## TMED5 – GOLD domain-containing protein in Felis catus [A0ABI7XS78]

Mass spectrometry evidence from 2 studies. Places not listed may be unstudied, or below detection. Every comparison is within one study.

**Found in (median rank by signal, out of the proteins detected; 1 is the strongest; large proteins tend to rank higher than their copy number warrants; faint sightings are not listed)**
- skeletal muscle: #800 of 2100 (1 study)
- renal cortex: #1200 of 2600 (1 study)
- renal medulla: #1700 of 2400 (1 study)